**Mus musculus Tmem35b – Transmembrane protein 35B**

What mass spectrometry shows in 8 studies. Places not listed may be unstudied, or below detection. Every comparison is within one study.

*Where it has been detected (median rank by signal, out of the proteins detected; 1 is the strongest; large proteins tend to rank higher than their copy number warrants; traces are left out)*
• BV-2 cells — no. 3400 of 8100 (1 study)
• pancreas — no. 4500 of 7400 (2 studies, 3900 to 5100)
• cultured microglia — no. 4500 of 7000 (1 study)
• testis — no. 5800 of 8400 (1 study)

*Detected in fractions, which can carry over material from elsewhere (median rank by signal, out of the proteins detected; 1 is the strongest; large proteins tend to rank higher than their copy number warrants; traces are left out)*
• bone marrow, membranes — no. 2500 of 8900 (1 study)

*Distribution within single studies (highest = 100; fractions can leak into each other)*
• BV-2 cells 100, cultured microglia 47, microglia 32

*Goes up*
• in vitro activated cytotoxic T lymphocytes from mouse, maintained in IL-2; Usp30 knockout vs wild type, IL-2 maintained: 2.6× (n=4)
• in vitro activated cytotoxic T lymphocytes from mouse, maintained in IL-2; Usp30 knockout vs wild type, both restimulated with anti-CD3 for 4.5 h: 2.2× (n=4)
• in vitro activated cytotoxic T lymphocytes from mouse, maintained in IL-2; Usp30 knockout vs wild type, both restimulated with anti-CD3 for 4.5 h plus cycloheximide: 2× (n=4)
• cytoplasmic fraction of livers from 3-month-old C57BL/6 mice; hepatocyte-specific Atg7 knockout vs control: 2.2×
• sorted male germ cells from mouse testis; zygotene vs leptotene spermatocytes: 2.4× (n=3)

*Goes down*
• sorted male germ cells from mouse testis; round spermatids vs late diplotene spermatocytes: 2.6× (n=3)
• sorted male germ cells from mouse testis; early diplotene vs late pachytene spermatocytes: 5.7× (n=3)